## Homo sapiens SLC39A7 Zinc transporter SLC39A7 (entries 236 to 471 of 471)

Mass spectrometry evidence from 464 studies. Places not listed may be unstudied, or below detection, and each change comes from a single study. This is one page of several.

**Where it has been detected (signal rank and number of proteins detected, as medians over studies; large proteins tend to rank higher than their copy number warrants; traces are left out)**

• NB4 cells — rank 3300 of 6000 (1 study)
• MEL202 R625G-DEG cells — rank 3800 of 7900 (1 study)
• acute myeloid leukemia cells — rank 2800 of 4300 (1 study)
• OV231 cells — rank 3600 of 7200 (1 study)
• K029A cells — rank 3400 of 6600 (1 study)
• LGG275 astrocytoma cells — rank 3100 of 5300 (1 study)
• A549 cells (Homo sapiens with Human adenovirus C serotype 5) — rank 3200 of 5600 (1 study)
• iPS cells — rank 2800 of 4300 (3 studies, 2300 to 4900)
• HEL92.1.7 cells — rank 3300 of 5800 (1 study)
• SK-N-BE(2) cells — rank 2700 of 3800 (1 study)
• prefrontal cortex — rank 4000 of 8500 (1 study)
• MOLM-13 cells — rank 3800 of 7600 (2 studies, 3000 to 4600)
• DKFZ-BT40 cells — rank 3300 of 5600 (1 study)
• Huh7 cells (Homo sapiens with SARS coronavirus) — rank 3500 of 6500 (1 study)
• SNU-C5 cells (Homo sapiens with Escherichia coli) — rank 4200 of 9100 (1 study)
• Mono-Mac-6 cells — rank 3400 of 6000 (1 study)
• iPSC-derived retinal pigment epithelium — rank 3800 of 7600 (1 study)
• stem cell-derived cardiomyocyte aggregates — rank 2800 of 4000 (1 study)
• T-ALL cells — rank 3800 of 7500 (1 study)
• Caco-2 cells (Homo sapiens with Severe acute respiratory syndrome coronavirus 2) — rank 3200 of 5200 (3 studies, 2700 to 3300)
• PL-21 cells — rank 3300 of 5700 (1 study)
• ML-2 cells — rank 3400 of 5800 (1 study)
• pancreatic duct-like organoids — rank 2900 of 4200 (1 study)
• brain organoids (Homo sapiens with Oropouche virus) — rank 3200 of 5200 (1 study)
• SNU-C5 cells — rank 3900 of 8000 (1 study)
• glioblastoma cells — rank 3600 of 6700 (2 studies, 1900 to 5300)
• hESC-derived organoids — rank 3800 of 7200 (1 study)
• HFF-1 cells — rank 3300 of 5400 (3 studies, 2000 to 3700)
• KMS-34 cells — rank 3100 of 4700 (1 study)
• PLB-985 cells — rank 3500 of 5900 (1 study)
• T cells — rank 3200 of 5100 (1 study)
• MCF7 and T47D cells — rank 3900 of 7400 (1 study)
• ovarian clear cell carcinoma cells — rank 3600 of 6100 (1 study)
• PANC-1 cells — rank 4000 of 7800 (3 studies, 2700 to 5400)
• MRC-5 cells (Homo sapiens with Simian adenovirus Y25 with Severe acute respiratory syndrome coronavirus 2) — rank 3500 of 5900 (1 study)
• BT-549 cells — rank 3900 of 7200 (2 studies, 2800 to 5000)
• SW480 cells — rank 3500 of 5800 (3 studies, 3300 to 3600)
• jejunal mucosa — rank 3700 of 6400 (1 study)
• U937 cells — rank 3500 of 5800 (5 studies, 980 to 4900)
• SW620 cells — rank 4000 of 7200 (2 studies, 3600 to 4400)
• HEK293 cells — rank 4000 of 7200 (9 studies, middle half 3500 to 4600)
• enteroids — rank 3700 of 6300 (1 study)
• A-498 cells — rank 4100 of 7400 (1 study)
• A375 cells — rank 4300 of 8100 (3 studies, 2300 to 5500)
• cancer-associated fibroblasts — rank 3800 of 6400 (1 study)
• HMy2.C1R cells — rank 4200 of 7700 (1 study)
• ARPE-19 cells — rank 4300 of 8300 (1 study)
• MM.1S cells — rank 3700 of 5900 (3 studies, 3600 to 4800)
• hippocampal graft (Homo sapiens with Mus musculus) — rank 4200 of 7600 (1 study)
• MIA PaCa-2 cells — rank 3900 of 6800 (3 studies, 3100 to 4500)
• brain — rank 3400 of 5100 (1 study)
• H441 cells — rank 4200 of 7700 (2 studies, 3700 to 4800)
• trophectoderm-like cells — rank 4500 of 8600 (1 study)
• dermal microvascular endothelial cells — rank 3900 of 6500 (1 study)
• intestinal epithelial cell monolayers — rank 3600 of 5500 (1 study)
• MRC-5 cells — rank 3800 of 5900 (1 study)
• HAP1 cells — rank 4100 of 7000 (5 studies, 1500 to 4500)
• UT-7 cells — rank 3800 of 5900 (1 study)
• embryoid bodies — rank 4200 of 7200 (1 study)
• HEK293T cells — rank 3800 of 5800 (13 studies, middle half 2600 to 4700)
• SIG-M5 cells — rank 3800 of 5800 (1 study)
• embryonic stem cells — rank 4700 of 9000 (3 studies, 2700 to 5400)
• GSC456 glioblastoma stem cells — rank 4200 of 7000 (1 study)
• colon goblet cells — rank 4200 of 6800 (1 study)
• KG-1a cells — rank 3900 of 6000 (1 study)
• NALM-6 cells — rank 4600 of 8100 (1 study)
• 1BR3-hTERT cells — rank 4400 of 7400 (1 study)
• BJ-5ta cells — rank 4100 of 6400 (1 study)
• cholangiocytes — rank 4500 of 7500 (1 study)
• SD-1 cells — rank 3900 of 5700 (1 study)
• testis — rank 4000 of 5700 (1 study)
• MV4-11 cells — rank 4100 of 6000 (3 studies, 1000 to 5700)
• peripheral blood mononuclear cells — rank 4300 of 6300 (1 study)
• iPSC-derived neuronal cells — rank 4700 of 7600 (1 study)
• fibroblasts (Homo sapiens with human cytomegalovirus) — rank 4400 of 6600 (1 study)
• NCI-H1568 cells — rank 4700 of 7200 (1 study)
• LPS141 cells — rank 4600 of 6600 (1 study)
• fibroblasts (Homo sapiens with Human betaherpesvirus 5) — rank 4600 of 6900 (1 study)
• prostate cancer organoids — rank 4700 of 7100 (1 study)
• jejunal enteroids — rank 4600 of 6700 (1 study)
• melanoma — rank 4900 of 7300 (1 study)
• liver metastasis — rank 4800 of 7000 (1 study)
• lymphoma cell lines — rank 5500 of 9100 (1 study)
• LS180 cells — rank 6000 of 11000 (1 study)
• leukemic stem/progenitor cells — rank 5200 of 7800 (1 study)
• KBM-7 cells — rank 5200 of 7500 (1 study)
• HFFF-TERT fibroblasts (Homo sapiens with Human betaherpesvirus 5) — rank 5400 of 7800 (1 study)
• mobilized peripheral blood CD34+ cells — rank 5800 of 8300 (1 study)
• HEK293 Flp-In cells — rank 5900 of 8400 (1 study)

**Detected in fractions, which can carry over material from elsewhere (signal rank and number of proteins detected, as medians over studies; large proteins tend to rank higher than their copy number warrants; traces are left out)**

• Caco-2 cells, membranes — rank 240 of 2600 (1 study)
• HEK293T cells, SEC61b-positive ER membrane vesicles — rank 310 of 1700 (1 study)
• MDA-MB-231 cells, membranes — rank 520 of 4300 (1 study)
• MDA-MB-231 cells, nucleus — rank 560 of 4600 (1 study)
• Huh7 cells, polysomes — rank 270 of 990 (1 study)
• SK-BR-3 cells, membranes — rank 460 of 2500 (1 study)
• Huh7 cells, polysomes (Homo sapiens with Poliovirus) — rank 300 of 990 (1 study)
• ascites, extracellular vesicles — rank 520 of 2900 (1 study)
• PNT2 cells, membranes — rank 650 of 3000 (1 study)
• ARPE-19 cells, late endosomes — rank 590 of 2400 (1 study)
• glioblastoma cells, mitochondria-associated membranes — rank 1100 of 7500 (1 study)
• SHEP21N cells, membranes — rank 840 of 3200 (1 study)
• MDA-MB-231 cells, cytosol — rank 980 of 4200 (1 study)
• 16HBE14o- cells, microvesicles — rank 950 of 3800 (1 study)
• neuroblastoma xenograft, plasma membrane — rank 1100 of 4500 (1 study)
• AMO-1 cells, cell surface — rank 970 of 3300 (1 study)
• IMR-90 cells, insoluble fraction — rank 1700 of 7300 (1 study)
• SK-N-BE(2)-C cells, plasma membrane — rank 1500 of 4900 (1 study)

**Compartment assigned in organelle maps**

• endoplasmic reticulum — Flp-In 293 cells, MRC-5 cells, U2OS cells, liver, SGBS adipocytes, THP-1 cells, iNeurons
• endoplasmic reticulum, including peroxisome — HCC827 cells, NCI-H322 cells, U251 cells

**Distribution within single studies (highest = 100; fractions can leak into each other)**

• central nervous system cancer cell lines 100, bone cancer cell lines 77, soft tissue cancer cell lines 75, upper aerodigestive tract cancer cell lines 70, down to haematopoietic and lymphoid cancer cell lines 21
• HCC1419 cells 100, T47D cells 81, MDA-MB-157 cells 61, BT-20 cells 51, down to MCF7 cells 42
• foreskin fibroblasts 100, embryoid bodies 34, induced pluripotent stem cells 29
• foreskin fibroblasts 100, embryonic stem cells 63, embryoid bodies 57
• HL-60 cells 100, MOLM-13 cells 49, SET-2 cells 47, EOL-1 cells 47, down to OCI-AML2 cells 15
• RPMI-7951 cells 100, SK-MEL-3 cells 94, SH-4 cells 85, G-361 cells 79, down to A375 cells 32
• BE-13 cells 100, PEER cells 89, CCRF-SB cells 69, TALL-104 cells 68, down to MOLT-16 cells 38
• SNU-387 cells 100, PLC/PRF/5 cells 90, HepG2 cells 73, Hep3B cells 70, down to HuH-6 cells 30
• SW1990 cells 100, PANC-1 cells 53, AsPC-1 cells 24, HPAC cells 23
• SNU-387 cells 100, PLC/PRF/5 cells 91, HepG2 cells 74, Hep3B cells 70, down to Huh-6 cells 31
• fractions of HEK293T cells: REEP5-positive ER membrane vesicles 100, microsomes 11, whole 4
• fractions of HEK293T cells: SEC61b-positive ER membrane vesicles 100, microsomes 24, whole 10

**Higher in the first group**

• 6 Gy irradiation (48 h) vs untreated, in PBRM1 knockout cells [human 1BR3-hTERT immortalized fibroblasts]: 1.3× (n=2)
• doxycycline-induced EWSR1-FLI1 knockdown vs untreated [human A673 Ewing sarcoma cells with doxycycline-inducible EWSR1-FLI1 shRNA]: 1.6× (n=3)
• triciribine (6 h) vs DMSO (6 h) [human ALL-SIL T-cell acute lymphoblastic leukemia cells]: 1.4× (n=4)
• osteogenic induction for 14 days vs growth medium (day 0), mock control cells [human ASC/TERT1 adipose-derived mesenchymal stem cells carrying an empty vector]: 1.6× (n=3)
• differentiated cells vs stem cells [differentiated epithelial cells of human colon organoids grown in vitro vs stem cells of human colon organoids grown in vitro]: 1.6× (n=3)
• 1% O2 vs 20% O2 for 7 days [primary human coronary artery endothelial cells cultured for 7 days]: 1.7× (n=5)
• FBL knockdown vs scrambled control, 96 h [cultured human cells]: 1.4× (n=3)
• doxycycline-induced EWSR1-FLI1 knockdown vs untreated [human EW-1 Ewing sarcoma cells with doxycycline-inducible EWSR1-FLI1 shRNA]: 1.7× (n=3)
• MRPS27 knockout vs wild type [human HEK293 cells]: 2.4× (n=4)
• COX6B1 knockout vs wild type [human HEK293 cells]: 1.9× (n=3)
• ATP5F1B knockout vs wild type [human HEK293 cells]: 2.2× (n=3)
• 14 days on 2D polystyrene vs day 0 [CD34-positive hematopoietic stem cells from mobilized peripheral blood of healthy donors, expanded in vitro]: 1.7× (n=4)
• 14 days on 3D PDMS scaffolds vs day 0 [CD34-positive hematopoietic stem cells from mobilized peripheral blood of healthy donors, expanded in vitro]: 2× (n=4)
• PNPLA3-I148M vs wild-type PNPLA3 [human Hep3B hepatoma cells with endogenous PNPLA3 (HiBiT-tagged)]: 1.5× (n=8)
• PNPLA3-I148M vs wild-type PNPLA3, both treated with oleic acid for 16 h [human Hep3B hepatoma cells with endogenous PNPLA3 (HiBiT-tagged)]: 1.4× (n=8)
• MERS-CoV infection (24 h) vs mock [human Huh7 hepatoma cells]: 1.7× (n=3)
• Inflachromene (5 days) vs untreated [proliferative early-passage human IMR90 lung fibroblasts]: 1.5× (n=3)
• induced hepatocytes vs iPSCs, both control [induced hepatocytes differentiated from human iPSCs in culture vs human induced pluripotent stem cells]: 2× (n=5)
• Ngn2-induced neurons (18 days) vs hiPSCs [human hiPSC-derived Ngn2-induced neurons vs human hiPSCs]: 5.8× (n=2)
• day 1 vs day 0 of neuronal differentiation [H9 human embryonic stem cells differentiating into induced neurons by NGN2 induction]: 1.5× (n=2)
• day 2 vs day 0 of neuronal differentiation [H9 human embryonic stem cells differentiating into induced neurons by NGN2 induction]: 1.5× (n=2)
• day 12 vs day 0 of neuronal differentiation [H9 human embryonic stem cells differentiating into induced neurons by NGN2 induction]: 1.4× (n=2)
• day 60 vs day 5 of maturation, cTnC D65A mutant [human iPSC-derived cardiomyocytes]: 2.7× (n=3)
• day 17 of differentiation vs day 0 [human induced pluripotent stem cells differentiated into keratinocytes in culture]: 1.8× (n=5)
• day 4 of differentiation vs day 0 iPSCs [human Ff-I01 iPSCs differentiated into hepatocyte-like cells in 2D culture]: 5.5× (n=2)
• day 7 of differentiation vs day 0 iPSCs [human Ff-I01 iPSCs differentiated into hepatocyte-like cells in 2D culture]: 9.8× (n=3)
• day 9 of differentiation vs day 0 iPSCs [human Ff-I01 iPSCs differentiated into hepatocyte-like cells in 2D culture]: 9.1× (n=3)
• day 11 of differentiation vs day 0 iPSCs [human Ff-I01 iPSCs differentiated into hepatocyte-like cells in 2D culture]: 12× (n=3); this study has 3 more such comparisons
• PMA vs untreated, in SNORD98-inactivated cells [human K562 cells with SNORD98 gene inactivated]: 2.9× (n=4)
• PMA vs untreated, in SNORD91A-inactivated cells [human K562 cells with SNORD91A gene inactivated]: 2.8× (n=4)
• ATP6V1E1 knockdown vs non-targeting control [lysosomes isolated by Lyso-IP from human K562 CRISPRi cells (total lysosomal extract)]: 1.4× (n=3)
• differentiation day 1 (24 h) vs proliferating myoblasts (day -1) [immortalized human KM155C25 skeletal muscle satellite cells]: 1.4× (n=3)
• differentiation day 3 (72 h) vs proliferating myoblasts (day -1) [immortalized human KM155C25 skeletal muscle satellite cells]: 1.9× (n=3)
• differentiation day 4 (96 h) vs proliferating myoblasts (day -1) [immortalized human KM155C25 skeletal muscle satellite cells]: 2.1× (n=3)
• hepatocellular carcinoma vs intrahepatic cholangiocarcinoma on normal liver [fresh-frozen tumour tissue from patients with liver or bile duct cancers]: 2.4× (n=6)
• 10 nM R1881 vs ethanol vehicle [human LNCaP cells grown in charcoal-stripped serum medium]: 1.9× (n=3)
• compound T (48 h) vs DMSO [human LNCaP cells]: 2.2× (n=3)
• TGF-β1 (10 days) vs untreated [human MCF10A cells]: 2× (n=2)
• tamoxifen-resistant (TAMR) vs parental, both serum-starved and unstimulated [human MCF7 breast cancer cells]: 2.4× (n=3)
• palbociclib (7 days) vs DMSO, in serum-containing medium [human MDA-MB-231 breast cancer cells]: 1.6× (n=2)
• palbociclib (7 days) vs DMSO, serum-free medium for the last 24 h [human MDA-MB-231 breast cancer cells]: 1.5× (n=3)
• 100 nM crenolanib vs DMSO control [human MOLM-14 acute myeloid leukemia cells]: 1.3× (n=3)
• pancreatoblastoma vs acinar cell carcinoma [formalin-fixed paraffin-embedded pancreas tissue from people]: 4.9× (n=10)
• differentiation for 10 days vs undifferentiated, wild type [human SH-SY5Y neuroblastoma cells]: 2.2× (n=3)
• DON vs untreated [human U1 promonocytic cells latently infected with HIV-1]: 1.4× (n=3)
• DON plus prostratin vs untreated [human U1 promonocytic cells latently infected with HIV-1]: 1.4× (n=3)
• DON vs untreated [human U937 promonocytic cells]: 1.4× (n=3)

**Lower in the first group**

• SARS-CoV-2 infection (24 h) vs mock [human Calu-3 cells]: 1.5× (n=3)
• poliovirus (3 h) vs mock [polysomes isolated from human Huh7 cells]: 2.4× (n=3)
• 10 mM FAC with copper vs 10 mM FAC alone [human Huh7 hepatoma cells]: 1.7× (n=4)
• Zika virus infection vs mock, in empty-vector control cells [human Huh7.5 hepatoma cells transduced with lentivirus]: 2× (n=4)
• dengue virus 2 infection vs mock, in empty-vector control cells [human Huh7.5 hepatoma cells transduced with lentivirus]: 2.6× (n=5)
• iPSC 201B7 vs parental dermal fibroblasts [human induced pluripotent stem cells 201B7 vs human dermal fibroblasts HDF1388 in culture]: 2.1× (n=3)
• iPSC-derived endothelial cells (day 21) vs undifferentiated iPSCs [human iPSC-derived endothelial cells vs human induced pluripotent stem cells]: 2.7× (n=3)
• chronic BRAF-inhibitor resistant vs parental, both DMSO-treated [human K029A melanoma cells]: 1.6× (n=3)
• M1 macrophages vs monocytes [monocyte-derived myeloid cells from healthy human blood donors vs monocytes from healthy human blood donors]: 3.8× (n=3)
• TA shRNA knockdown vs wild type (10 days) [human MKL-1 Merkel cell carcinoma cells]: 2.6× (n=3)
• acinar cell carcinoma vs normal [formalin-fixed paraffin-embedded pancreas tissue from people]: 5.2× (n=9)
• pancreatic ductal adenocarcinoma vs normal [formalin-fixed paraffin-embedded pancreas tissue from people]: 2.4× (n=9)
• enlarged cells vs contact-inhibited cells, both in palbociclib for 6 days [human RPE1 cells arrested in G1 with palbociclib]: 1.4× (n=3)
• 10 µM TBBPS vs DMSO (4 days) [in vitro differentiated human SGBS adipocytes]: 2.3× (n=4)
• 10 µM TBBPS vs DMSO (8 days) [in vitro differentiated human SGBS adipocytes]: 2.3× (n=4)
• 10 µM TCBPS vs DMSO (8 days) [in vitro differentiated human SGBS adipocytes]: 2× (n=4)
• periprosthetic joint infection vs non-infectious arthroplasty failure [sonicate fluid from arthroplasty components removed at revision surgery from people]: 1.8× (n=24)

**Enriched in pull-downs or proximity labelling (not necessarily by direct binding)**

• HA-SARS-CoV-2 NSP6 pull-down vs control pull-down [anti-HA pull-downs from human A549 cells expressing HA-tagged viral proteins]: 3.6× (n=4)
• EZH2 pull-down vs IgG control [anti-EZH2 pull-downs from human DIPG007 diffuse midline glioma cells vs anti-IgG control pull-downs from human DIPG007 diffuse midline glioma cells]: quantified only in EZH2 IP (n=3)
• x-alk-IAA probe with UV vs DMSO vehicle [neutravidin pull-downs of clicked probe-labeled proteins from human epithelial cancer cells]: 4× (n=4)
• x-alk-IAA probe with UV vs without UV [neutravidin pull-downs of clicked probe-labeled proteins from human epithelial cancer cells]: 2.9× (n=4)
• GFP-METTL9 pull-down vs GFP alone [GFP-Trap pull-downs from human HEK-293 T-REx Flp-In cells]: 160× (n=3)
• PKA C alpha W197R pull-down vs negative control [anti-FLAG pull-downs from human HEK293 cells]: 6.7× (n=2)
• FAM134B BiCAP pull-down vs control vector pull-down, both with Torin 1 [anti-GFP BiCAP pull-downs from human HEK293T cells co-expressing V1 and V2 constructs]: 3× (n=3)
• ER-tag anti-HA IP vs control-tag IP [human HEK293T cells expressing EMC3-mScarlet epitope-tag constructs]: 81× (n=3)
• POU5F1B-HA pull-down vs GFP control [anti-HA pull-downs from human HT29 colorectal cancer cells with doxycycline-induced transgene]: 3.4× (n=3)
• His-VHHp62 pull-down vs beads without VHHp62 [anti-His magnetic bead pull-downs from lysates of human Huh7 cells]: 3.6× (n=3)
• mEGFP-SEC22B pull-down vs mEGFP alone pull-down [GFP-Trap pull-downs from lentivirally transduced human HUVECs]: 28× (n=3)
• IRE1α-FLAG pull-down vs control without transgene [anti-FLAG pull-downs from human LS174T colon epithelial cells]: quantified only in IRE1α-FLAG (n=3)
• IRE1β-FLAG pull-down vs control without transgene [anti-FLAG pull-downs from human LS174T colon epithelial cells]: quantified only in IRE1β-FLAG (n=3)
• Flag-UBL3 pull-down vs Flag empty vector [anti-FLAG pull-downs from human MDA-MB-231 cells]: 5.6× (n=3)
• Flag-UBL3 pull-down vs Flag-UBL3 C113/114A mutant pull-down [anti-FLAG pull-downs from human MDA-MB-231 cells]: 7.5× (n=3)
• V5-CT45 pull-down vs V5 alone [anti-V5 pull-downs from human OVCAR5 ovarian cancer cells]: quantified only in OVCAR5 V5-CT45 (n=3)
• surface-biotinylated capture vs control capture, hypoxia [streptavidin pull-downs from patient-derived glioblastoma culture U3017MG]: quantified only in Surface hypoxia (n=3)

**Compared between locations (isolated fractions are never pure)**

• membrane/organelle fraction vs cytosol, resting cells [Homo sapiens CD4+ T cells]: 8.7× higher (n=3)
• isolated cerebral vessels vs bulk cortical tissue [cortical brain tissue of healthy adult humans]: 3× higher (n=4)
• cultured fibroblasts vs cultured keratinocytes [Homo sapiens]: 2.4× higher (n=5)
• fibroblasts vs embryonic stem cells [Homo sapiens]: 2.2× higher (n=3)
• fibroblasts vs iPSCs [Homo sapiens]: 3.1× higher (n=3)
• foreskin fibroblasts vs H9 embryonic stem cells [Homo sapiens]: 1.6× higher (n=3)
• foreskin fibroblasts vs HS980 embryonic stem cells [Homo sapiens]: 1.6× higher (n=3)
• microsomes vs cell lysate [human HEK293T cells expressing cleavable epitope-tagged SEC61b]: 2.2× higher (n=3)
• hepatic stellate cells vs hepatocytes [Homo sapiens]: 2.5× higher (n=3)
• HepG2 cells vs PH5CH hepatocytes [Homo sapiens]: 1.8× higher (n=3)
• HUVECs vs iPSCs [Homo sapiens]: 21× lower (n=3)
• hiPS cells vs HEK293 cells, both carrying inducible KRAB-dCas9 [Homo sapiens]: 2.9× higher (n=3)
• hSYN1::dTomato+ neurons vs SOX2::EGFP+ progenitors at day 120 [Homo sapiens]: 1.4× higher (n=3)
• ductal organoids vs exocrine tissue [Homo sapiens]: 2.9× lower (n=2)
• fibroblast-like synoviocytes vs mesenchymal stromal cells [Homo sapiens]: 1.9× lower (n=5)

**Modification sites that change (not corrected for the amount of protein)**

• S275 phosphorylation (Q92504): MRTX1257 (72 h) vs DMSO [human NCI-H358 lung cancer cells]: 1.9× higher (n=4)
• S275 phosphorylation (Q92504): vvDD-IL2 vaccinia virus infection vs mock [human PANC-1 pancreatic carcinoma cells]: 1.3× higher (n=4)
• S275 phosphorylation (Q92504): copanlisib plus subasumstat (24 h) vs vehicle control (24 h) [human pancreatic ductal adenocarcinoma cells]: 1.5× higher (n=3)
• S275 phosphorylation (Q92504): okadaic acid vs untreated [human retinal pigment epithelial cells]: 1.5× lower (n=3)
• S275 phosphorylation (Q92504): MRTX1257 (24 h) vs DMSO [human SW837 colorectal cancer cells]: 2.4× higher (n=4)
• S275 phosphorylation (Q92504): MRTX1257 (72 h) vs DMSO [human SW837 colorectal cancer cells]: 4.3× higher (n=4)
• S275 and/or S276 phosphorylation (Q92504): carboplatin vs untreated, control siRNA [human 59M ovarian cancer cells]: 58× lower (n=4)
• S275 and/or S276 phosphorylation (Q92504): CT45 siRNA vs control siRNA, untreated [human 59M ovarian cancer cells]: 2.5× higher (n=4)
• S275 and/or S276 phosphorylation (Q92504): cisplatin for 24 h vs untreated, V5-CT45 cells [human OVCAR5 ovarian cancer cells]: quantified only in CT45 cisplatin 24h (n=4)
• S276 phosphorylation (Q92504): MRTX1257 (72 h) vs DMSO [human NCI-H358 lung cancer cells]: 1.9× higher (n=4)
• S276 phosphorylation (Q92504): doxycycline-induced KRAS G12D vs vehicle [human iPSC-derived alveolar epithelial type 2 cells carrying doxycycline-inducible KRAS G12D]: 1.3× higher (n=4)
• S276 phosphorylation (Q92504): vvDD-IL2 vaccinia virus infection vs mock [human PANC-1 pancreatic carcinoma cells]: 1.3× higher (n=4)
• S276 phosphorylation (Q92504): copanlisib plus subasumstat (24 h) vs vehicle control (24 h) [human pancreatic ductal adenocarcinoma cells]: 1.5× higher (n=3)
• S276 phosphorylation (Q92504): okadaic acid vs untreated [human retinal pigment epithelial cells]: 1.5× lower (n=3)
• S276 phosphorylation (Q92504): MRTX1257 (24 h) vs DMSO [human SW837 colorectal cancer cells]: 2.4× higher (n=4)
• S276 phosphorylation (Q92504): MRTX1257 (72 h) vs DMSO [human SW837 colorectal cancer cells]: 4.3× higher (n=4)
• S293 phosphorylation (Q92504): okadaic acid vs untreated [human retinal pigment epithelial cells]: 3.2× higher (n=3)
• T283 phosphorylation (Q92504): brigatinib (2.5 µM, 24 h) vs untreated [human OVCAR-8 ovarian cancer cells]: 1.4× higher (n=3)
• T294 phosphorylation (Q92504): okadaic acid vs untreated [human retinal pigment epithelial cells]: 3.3× higher (n=3)